Title: Mouse liver proteome at 8 weeks versus 4 weeks after birth

Whole livers were collected from male and female C57BL/6J mice at four and eight weeks after birth, after saline perfusion, and analysed by data-independent acquisition mass spectrometry. The interval runs from weaning age through puberty to young adulthood, when most liver metabolic programmes are already established.

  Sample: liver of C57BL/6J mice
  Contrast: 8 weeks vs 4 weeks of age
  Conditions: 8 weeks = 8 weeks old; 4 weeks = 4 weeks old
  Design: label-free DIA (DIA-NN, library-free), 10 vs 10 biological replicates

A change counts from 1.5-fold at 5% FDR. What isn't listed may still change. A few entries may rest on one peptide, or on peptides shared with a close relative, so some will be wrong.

Of 6191 proteins tested, 1 was higher and none lower in “8 weeks” than in “4 weeks”.

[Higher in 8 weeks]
Gene name,Description,Fold,Same direction in
Pigr,Polymeric immunoglobulin receptor,2.2-fold,10/10

A single protein passed the test between these ages: the polymeric immunoglobulin receptor, higher at eight weeks, which rodent hepatocytes use to move IgA into bile.